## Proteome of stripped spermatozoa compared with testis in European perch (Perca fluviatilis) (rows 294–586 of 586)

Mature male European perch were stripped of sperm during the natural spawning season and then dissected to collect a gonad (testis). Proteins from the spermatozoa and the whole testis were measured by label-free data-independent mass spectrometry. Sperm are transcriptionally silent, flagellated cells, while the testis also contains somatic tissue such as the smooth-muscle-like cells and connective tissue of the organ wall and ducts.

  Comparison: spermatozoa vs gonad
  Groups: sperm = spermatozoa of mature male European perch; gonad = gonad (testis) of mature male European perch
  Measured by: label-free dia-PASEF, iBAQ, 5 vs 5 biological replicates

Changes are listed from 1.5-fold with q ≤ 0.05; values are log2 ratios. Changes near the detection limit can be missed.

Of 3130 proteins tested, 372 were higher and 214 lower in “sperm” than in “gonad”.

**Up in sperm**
Sodium/potassium-transporting ATPase subunit alpha (A0A6A5EDI9): +3.3; E3 ubiquitin-protein ligase CHIP (A0A6A5EST3): +3.3; IF rod domain-containing protein (PFLUV_G00197310): +3.3; Ribose-phosphate pyrophosphokinase N-terminal domain-containing protein (A0A6A5DMZ9): +3.3; T-complex protein 1 subunit alpha (A0A6A5E7Q9): +3.3; Sodium/potassium-transporting ATPase subunit alpha (A0A484CRI1): +3.3; Exonuclease domain-containing protein (A0A6A5EJB4): +3.3; Tubulin alpha chain (A0A6A5FL03): +3.2; Voltage-dependent anion-selective channel protein 3 (A0A6A5EFT3): +3.2; 3-hydroxyacyl-CoA dehydrogenase (A0A6A5FRR3): +3.2; Creatine kinase U-type, mitochondrial (A0A484D3T9): +3.2; Tubulin beta chain (A0A6A5FGE6): +3.2; Annexin (A0A6A5EB36): +3.2; Cilia- and flagella-associated protein 161 (A0A6A5F6A5): +3.2; Nucleoporin Nup133/Nup155-like N-terminal domain-containing protein (A0A6A5DTT8): +3.2; peptidyl-tRNA hydrolase (PFLUV_G00050060): +3.2.
Isovaleryl-CoA dehydrogenase, mitochondrial (A0A6A5EFI3): +3.2; Doublecortin domain-containing protein (A0A6A5EFM5): +3.2; FHA domain-containing protein (PFLUV_G00163580): +3.2; Elongation factor 1-gamma (A0A484CXB6): +3.2; ATP synthase subunit alpha (A0A6A5DUB8): +3.1; 2,4-dienoyl-CoA reductase [(3E)-enoyl-CoA-producing] (A0A484D993): +3.1; Tyrosine-protein phosphatase domain-containing protein (A0A6A5EH56): +3.1; Ubiquitin-conjugating enzyme E2 variant 2 (A0A6A5F7N7): +3.1; Cytosolic non-specific dipeptidase (EPR50_G00148070): +3.1; Fatty acid binding protein H6 isoform (C3UZX0): +3.1; NAD-capped RNA hydrolase NUDT12 (A0A6A5FDA5): +3.1; FAD synthase (A0A6A5EF41): +3.1; UBX domain-containing protein (A0A6A5FGY2): +3.1; F-box domain-containing protein (PFLUV_G00138940): +3.1; Succinate--CoA ligase (A0A484DLZ5): +3.1; TOG domain-containing protein (A0A6A5FQ68): +3.1.
Prostaglandin E synthase 3 (A0A6A5FFB5): +3.1; Complement component C6 (PFLUV_G00198690): +3.0; Pyridoxal phosphate homeostasis protein (A0A6A5FN34): +3.0; Prostaglandin reductase 1 (A0A6A5EPA6): +3.0; UBC core domain-containing protein (A0A6A5E0F4): +3.0; Cyclic nucleotide-binding domain-containing protein (PFLUV_G00242940): +3.0; Retinal rod rhodopsin-sensitive cGMP 3',5'-cyclic phosphodiesterase subunit delta (A0A6A5F9K4): +3.0; Ornithine aminotransferase (A0A6A5EII5): +3.0; Coiled-coil domain-containing protein 39 (PFLUV_G00132810): +3.0; NTF2-related export protein (A0A6A5F339): +3.0; creatine kinase (EPR50_G00209180): +3.0; Dynein axonemal intermediate chain 1 (A0A6A5FHA3): +3.0; RIB43A-like with coiled-coils protein 1 (PFLUV_G00058900): +3.0; Pseudouridine 5'-phosphatase (PFLUV_G00276820): +3.0; SUN domain-containing protein (A0A6A5EZS0): +3.0; ATP synthase subunit e, mitochondrial (A0A6A5EEG3): +3.0.
Ras-related protein Rab-1A (A0A6A5EZG8): +3.0; MPN domain-containing protein (A0A484D2Z4): +3.0; Uncharacterized protein (A0A6A5EQM5): +3.0; Serpin domain-containing protein (A0A6A5FI59): +2.9; Centrosomal protein of 135 kDa (A0A484CYT9): +2.9; 3-methyl-2-oxobutanoate dehydrogenase (2-methylpropanoyl-transferring) (A0A6A5FA95): +2.9; AAA+ ATPase domain-containing protein (A0A6A5EK19): +2.9; creatine kinase (PFLUV_G00228740): +2.9; Proteasome inhibitor PI31 subunit (A0A6A5FDE4): +2.9; TOG domain-containing protein (A0A484C5L7): +2.9; Cilia- and flagella-associated protein 53 (A0A484CMM5): +2.9; Peptidase M16 N-terminal domain-containing protein (A0A6A5DWZ1): +2.9; Calmegin (A0A6A5FSG4): +2.9; Thioredoxin domain-containing protein (A0A6A5DXR1): +2.9; aldehyde dehydrogenase (NAD(+)) (A0A6A5E9K4): +2.8; Dynamin-like GTPase OPA1, mitochondrial (A0A484D070): +2.8.
Cilia- and flagella-associated protein 44 (PFLUV_G00198560): +2.8; AAA+ ATPase domain-containing protein (A0A6A5EBI2): +2.8; ATP synthase subunit gamma (A0A6A5DNB9): +2.8; Inosine-5'-monophosphate dehydrogenase (A0A6A5EN22): +2.8; Carbonyl reductase 1 (A0A6A5DRL8): +2.8; 3-hydroxyisobutyrate dehydrogenase (A0A6A5EET4): +2.8; Radial spoke head protein 9 homolog (A0A484C8P7): +2.8; Armadillo repeat-containing domain-containing protein (A0A484C652): +2.8; Pyruvate dehydrogenase E1 component subunit beta (A0A6A5FKQ1): +2.8; ATP synthase subunit alpha (A0A6A5FCK6): +2.8; USP domain-containing protein (A0A484D775): +2.8; Uncharacterized protein (PFLUV_G00248520): +2.8; VOC domain-containing protein (A0A6A5FK68): +2.7; Malic enzyme (A0A6A5FGX1): +2.7; Calpain catalytic domain-containing protein (PFLUV_G00213660): +2.7; Protein disulfide-isomerase A6 (A0A6A5EEG0): +2.7.
Lamin B2 (PFLUV_G00114150): +2.7; CYTH domain-containing protein (A0A6A5DNA6): +2.7; 26S proteasome regulatory subunit 7 (A0A6A5DN13): +2.7; 72 kDa type IV collagenase (A0A484DQC5): +2.7; T-complex protein 1 subunit beta (A0A6A5E1Q7): +2.7; Protein FAM92A1 (A0A484CKC3): +2.7; Charged multivesicular body protein 6 (A0A484C256): +2.7; NADH dehydrogenase [ubiquinone] 1 beta subcomplex subunit 4 (A0A6A5EAA7): +2.7; vesicle-fusing ATPase (A0A6A5F2C8): +2.7; Glycosyl hydrolase family 13 catalytic domain-containing protein (PFLUV_G00164690): +2.7; Stathmin-4 (A0A6A5FAT4): +2.6; Phosphoribosyl pyrophosphate synthase-associated protein 2 (A0A6A5EM72): +2.6; Protein dpy-30 homolog (EPR50_G00010400): +2.6; Cilia- and flagella-associated protein 77 (PFLUV_G00068380): +2.6; 26S proteasome regulatory subunit 6B (A0A6A5F4Q9): +2.6; enoyl-CoA hydratase (A0A6A5EKU0): +2.6.
ADF-H domain-containing protein (A0A484CMT1): +2.6; Serpin domain-containing protein (A0A484C807): +2.6; Glycine cleavage system H protein (A0A6A5EBW8): +2.6; Triosephosphate isomerase (A0A6A5FEC2): +2.6; Aspartate aminotransferase (A0A6A5FLI3): +2.6; NIF3-like protein 1 (A0A6A5E119): +2.6; Ig-like domain-containing protein (PFLUV_G00268160): +2.6; Leucine zipper transcription factor-like protein 1 (A0A6A5DVN7): +2.6; Translation elongation factor EF1B beta/delta subunit guanine nucleotide exchange domain-containing protein (A0A6A5FB82): +2.6; Band 7 domain-containing protein (A0A6A5E144): +2.6; PLD phosphodiesterase domain-containing protein (PFLUV_G00117360): +2.6; Uncharacterized protein (A0A6A5FS12): +2.6; c-Myc-binding protein (PFLUV_G00159050): +2.6; Ubiquitin-activating enzyme E1 C-terminal domain-containing protein (A0A484D5N0): +2.6; Protein dpy-30 homolog (PFLUV_G00240730): +2.6; 14-3-3 domain-containing protein (A0A6A5FCT5): +2.5.
peptidyl-tRNA hydrolase (PFLUV_G00195300): +2.5; ubiquitinyl hydrolase 1 (A0A6A5DQR0): +2.5; Serine hydroxymethyltransferase (A0A6A5FCV6): +2.5; Oxysterol-binding protein (A0A484CJ64): +2.5; Iron-binding zinc finger CDGSH type domain-containing protein (A0A6A5F240): +2.5; Stress-induced-phosphoprotein 1 (A0A6A5DVG3): +2.5; ATP synthase subunit f, mitochondrial (A0A6A5ELI5): +2.5; Mitochondrial import inner membrane translocase subunit (PFLUV_G00018100): +2.5; Uncharacterized protein (A0A6A5F0T3): +2.5; DUF4455 domain-containing protein (A0A484DCY9): +2.5; S-formylglutathione hydrolase (A0A6A5FED4): +2.5; RanBD1 domain-containing protein (A0A6A5F2Q6): +2.5; Uncharacterized protein (PFLUV_G00213740): +2.5; Tctex1 domain-containing protein 1 (A0A6A5F3P2): +2.5; UDP-glucuronosyltransferase (A0A6A5EN52): +2.4; T-complex protein 1 subunit theta (A0A6A5EHS4): +2.4.
Nucleoside diphosphate kinase (A0A6A5E7R8): +2.4; Triosephosphate isomerase (A0A6A5F1U5): +2.4; Guanylate kinase-like domain-containing protein (A0A6A5EER1): +2.4; MORN repeat-containing protein 2 (PFLUV_G00265460): +2.4; UMP-CMP kinase (A0A6A5EZG9): +2.4; Glucose-6-phosphate 1-dehydrogenase (A0A484D6T1): +2.4; Ig-like domain-containing protein (PFLUV_G00196480): +2.4; Aspartate aminotransferase (A0A6A5DRY2): +2.4; Protein disulfide-isomerase (A0A6A5FSA1): +2.4; J domain-containing protein (A0A6A5F4T4): +2.4; Small monomeric GTPase (A0A6A5EIQ0): +2.3; SUEL-type lectin domain-containing protein (A0A6A5FAD3): +2.3; Uncharacterized protein (PFLUV_G00126930): +2.3; Ubiquitin fusion degradation protein 1 homolog (A0A6A5F768): +2.3; Copper homeostasis protein cutC homolog (A0A484CHF9): +2.3; NADH dehydrogenase [ubiquinone] iron-sulfur protein 3, mitochondrial (A0A6A5FNN6): +2.3.
Uncharacterized protein (A0A6A5FA61): +2.3; Cilia- and flagella-associated protein 45 (A0A6A5FH62): +2.3; t-SNARE coiled-coil homology domain-containing protein (A0A6A5E3A7): +2.3; Malate dehydrogenase (A0A6A5EEF0): +2.3; NADH dehydrogenase [ubiquinone] 1 alpha subcomplex subunit 10, mitochondrial (A0A484CSF7): +2.3; C2H2-type domain-containing protein (PFLUV_G00198800): +2.2; Calponin-homology (CH) domain-containing protein (A0A6A5E5B9): +2.2; RRM domain-containing protein (A0A6A5FHI9): +2.2; phosphoenolpyruvate carboxykinase (GTP) (A0A6A5DYS6): +2.2; Heat shock protein 70 (PFLUV_G00172210): +2.2; Uncharacterized protein (A0A6A5EBJ3): +2.2; Nucleoporin Nup54 alpha-helical domain-containing protein (A0A6A5EU30): +2.2; SMP-LTD domain-containing protein (A0A6A5E9X1): +2.2; Uncharacterized protein (PFLUV_G00228370): +2.2; LTD domain-containing protein (PFLUV_G00028160): +2.2; HECT-type E3 ubiquitin transferase (A0A484D5M6): +2.1.
WD repeat-containing protein 44 (A0A6A5ECS3): +2.1; Isocitrate dehydrogenase (A0A6A5F898): +2.1; ALMS motif domain-containing protein (PFLUV_G00229310): +2.1; Cytochrome c oxidase subunit 5B, mitochondrial (A0A6A5E5P8): +2.1; Kinesin-like protein (A0A6A5E4Q2): +2.1; Cell division control protein 42 homolog (A0A6A5F3U9): +2.1; Heme-binding protein soul5, like (A0A6A5FQS5): +2.1; NADH-cytochrome b5 reductase (PFLUV_G00262950): +2.1; glutathione transferase (PFLUV_G00014310): +2.1; C2H2-type domain-containing protein (A0A6A5F1S0): +2.1; ribose-5-phosphate isomerase (A0A6A5E6Z2): +2.1; Prefoldin subunit 2 (A0A6A5ENW1): +2.0; Methylthioribulose-1-phosphate dehydratase (APIP): +2.0; Phosphatidylethanolamine-binding protein 1 (A0A6A5FB99): +2.0; Apolipoprotein A-IV a (A0A6A5F020): +2.0; Adenosine 5'-monophosphoramidase HINT1 (A0A6A5E8R8): +2.0.
Ubiquilin 4 (A0A6A5EKV0): +2.0; Prostaglandin E synthase 2 (A0A484DD89): +2.0; EF-hand domain-containing protein (A0A6A5E1A8): +1.9; PUM-HD domain-containing protein (A0A6A5EMW2): +1.9; Succinate dehydrogenase [ubiquinone] flavoprotein subunit, mitochondrial (A0A6A5FDB8): +1.9; SAP domain-containing protein (A0A6A5FIM8): +1.9; Ferrochelatase (A0A6A5EDV0): +1.9; Isocitrate dehydrogenase (A0A484C310): +1.9; Amidohydrolase-related domain-containing protein (PFLUV_G00199360): +1.9; Metallo-beta-lactamase domain-containing protein (A0A6A5FC14): +1.8; Alanine--glyoxylate aminotransferase 2, mitochondrial (A0A6A5EF34): +1.8; Ubiquitin-like domain-containing protein (A0A484DF37): +1.8; AAA+ ATPase domain-containing protein (PFLUV_G00133920): +1.8; PH domain-containing protein (A0A6A5EBI4): +1.8; ADP/ATP translocase (A0A6A5EWC6): +1.8; Golgi SNAP receptor complex member 2 (A0A6A5EVM6): +1.7.
Trichohyalin-plectin-homology domain-containing protein (A0A6A5EVQ5): +1.7; Bleomycin hydrolase (A0A6A5EX61): +1.7; Small monomeric GTPase (A0A6A5EYY3): +1.7; Calponin-homology (CH) domain-containing protein (A0A6A5DZF7): +1.7; Type-4 ice-structuring protein LS-12 (A0A6A5ETE2): +1.7; Uncharacterized protein (EPR50_G00086180): +1.7; Transketolase (A0A6A5FD52): +1.7; Large ribosomal subunit protein eL6 (A0A6A5FHD5): +1.7; Pyruvate dehydrogenase E1 component subunit alpha (A0A6A5E7B6): +1.6; Vta1/callose synthase N-terminal domain-containing protein (A0A6A5EDE1): +1.6; Nuclear pore complex protein Nup98-Nup96 (A0A6A5EV59): +1.6; Nuclear pore complex protein Nup214 phenylalanine-glycine (FG) domain-containing protein (PFLUV_G00202540): +1.6; Transaldolase (A0A6A5FEC9): +1.6; small monomeric GTPase (A0A484C603): +1.6; UBX domain-containing protein (A0A6A5EQX4): +1.6; Adenosylhomocysteinase (A0A6A5FEQ0): +1.6.
Calnexin (A0A484CWI0): +1.5; PIPK domain-containing protein (EPR50_G00064620): +1.5; Bridge-like lipid transfer protein family member 1 C-terminal domain-containing protein (PFLUV_G00235970): +1.5; Acireductone dioxygenase (A0A6A5EGR0): +1.5; Medium-chain specific acyl-CoA dehydrogenase, mitochondrial (A0A6A5EZH9): +1.5; Cytochrome c oxidase subunit 7A2, mitochondrial (A0A6A5DT29): +1.5; Uroporphyrinogen decarboxylase (A0A6A5E3Q5): +1.5; NADH dehydrogenase [ubiquinone] iron-sulfur protein 4, mitochondrial (A0A484DEB6): +1.4; L-lactate dehydrogenase (A0A6A5ECW5): +1.4; tRNA-binding domain-containing protein (PFLUV_G00010410): +1.4; DUF4200 domain-containing protein (A0A484CAV8): +1.3.

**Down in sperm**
Integrin beta (A0A484CPS4): -2.5; Alpha-actinin-1 (A0A6A5EEP1): -2.5; peptidylprolyl isomerase (A0A6A5EC38): -2.5; Ubiquitin-like domain-containing protein (A0A6A5DSG0): -2.5; Enoyl reductase (ER) domain-containing protein (A0A6A5ELI9): -2.4; Tensin-1 (A0A6A5E192): -2.4; VHS domain-containing protein (A0A6A5EKF4): -2.4; Annexin (A0A6A5DTL9): -2.4; Protein-glutamine gamma-glutamyltransferase 2 (A0A6A5FAA9): -2.4; SAP domain-containing protein (A0A484DKU2): -2.3; RRM domain-containing protein (A0A6A5ETZ7): -2.3; EF-hand domain-containing protein (A0A6A5DWE2): -2.3; Succinate-semialdehyde dehydrogenase (A0A6A5FCJ5): -2.3; glycerophosphocholine cholinephosphodiesterase (A0A6A5F950): -2.3; DnaJ homolog subfamily C member 1 (PFLUV_G00128150): -2.3.
Srp40 C-terminal domain-containing protein (PFLUV_G00224750): -2.3; Phosphotriesterase-related protein (PFLUV_G00134800): -2.3; non-specific serine/threonine protein kinase (A0A484DAA7): -2.3; WH1 domain-containing protein (A0A484DHY2): -2.3; Rhodanese domain-containing protein (PFLUV_G00124020): -2.3; Hyaluronan/mRNA-binding protein domain-containing protein (A0A6A5E439): -2.3; 2Fe-2S ferredoxin-type domain-containing protein (A0A6A5E781): -2.2; Complexin-1 (A0A6A5F0J0): -2.2; Sorbin and SH3 domain-containing protein 1 (A0A6A5EAD6): -2.2; Sulfotransferase (A0A6A5FGG7): -2.1; Pyridoxal kinase (EPR50_G00119880): -2.1; UPAR/Ly6 domain-containing protein (PFLUV_G00242950): -2.1; Prefoldin subunit 4 (A0A6A5EL56): -2.1; UEV domain-containing protein (A0A6A5F1N0): -2.1; Nucleobindin-1 (A0A6A5EZC3): -2.1.
Acyl-coenzyme A oxidase (A0A6A5FHB3): -2.0; Membrane-associated progesterone receptor component 1 (A0A6A5DV44): -2.0; Glyceraldehyde-3-phosphate dehydrogenase (A0A484D8M8): -2.0; STI1 domain-containing protein (A0A6A5ELH7): -1.9; NAD(+) hydrolase SARM1 (PFLUV_G00021790): -1.9; SAP domain-containing protein (PFLUV_G00131120): -1.9; Uncharacterized protein (A0A484D625): -1.9; P-type domain-containing protein (A0A484DLC3): -1.9; Macrophage migration inhibitory factor (A0A6A5E6V7): -1.8; NUDE domain-containing protein (A0A484DLX2): -1.8; Tr-type G domain-containing protein (A0A6A5F9L3): -1.8; Vitrin (EPR50_G00176560): -1.8; Protein FAM222B (A0A6A5FR41): -1.7; RING-type E3 ubiquitin transferase (A0A6A5ETL4): -1.7; General transcription and DNA repair factor IIH helicase/translocase subunit XPB (A0A6A5FNI4): -1.7.
Tpd52 like 1 (PFLUV_G00212010): -1.7; U1-type domain-containing protein (EPR50_G00182760): -1.6; Serine/threonine-protein phosphatase (A0A6A5EA75): -1.6; Neurabin-1-like (A0A6A5F2W9): -1.6; Ferritin (A0A484DPD8): -1.6; Beta-actin (A0A6A5ET83): -1.6; DEP domain-containing protein 7 (EPR50_G00005500): -1.6; PAX-interacting protein 1 (A0A484CUE7): -1.5; Membrane-associated guanylate kinase, WW and PDZ domain-containing protein 2 (A0A6A5FB19): -1.5; Ribosome receptor lysine/proline rich domain-containing protein (A0A6A5E381): -1.5; Uncharacterized protein (A0A6A5EEJ3): -1.5; C2 domain-containing protein (A0A6A5DWY1): -1.5; Spectrin beta chain (A0A6A5ESH2): -1.5; Carboxylic ester hydrolase (A0A484C7Z4): -1.4; Vacuolar protein sorting-associated protein 18 homolog (A0A484C9U5): -1.4.
Annexin (A0A6A5FRW2): -1.4; CKK domain-containing protein (EPR50_G00158980): -1.3; Small G protein signaling modulator 1-like (A0A6A5EII0): -1.3; Coiled-coil domain-containing protein 106 (A0A6A5EMW4): -1.3; RalBP1-associated Eps domain-containing protein 2 (PFLUV_G00115430): -1.2; Thyroglobulin (PFLUV_G00091540): -1.2; Uncharacterized protein (EPR50_G00193130): -1.1; Nuclear condensin complex subunit 3 C-terminal domain-containing protein (A0A6A5EZ39): -1.1; FA complementation group I (EPR50_G00086070): -1.0; BTB domain-containing protein (A0A6A5F275): -1.0; Laminin G domain-containing protein (EPR50_G00167550): -1.0; PH domain-containing protein (A0A6A5DWP3): -1.0; Zinc finger piccolo-type domain-containing protein (PFLUV_G00044870): -0.9; BCAS3 microtubule associated cell migration factor (A0A6A5FJT9): -0.9.